I79_021029 (60S ribosomal protein L10) in Cricetulus griseus

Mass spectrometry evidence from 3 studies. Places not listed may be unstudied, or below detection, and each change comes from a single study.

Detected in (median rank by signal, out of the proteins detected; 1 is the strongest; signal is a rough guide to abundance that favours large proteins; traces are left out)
  CHO-K1 cells	#960 of 3700 (2 studies, 920 to 1000)
  CHO-K1GS cells	#1700 of 4700 (1 study)

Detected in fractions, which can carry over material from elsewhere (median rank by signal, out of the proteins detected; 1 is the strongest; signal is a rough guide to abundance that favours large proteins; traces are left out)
  CHO cells, subcellular fractions pooled	#180 of 4600 (1 study)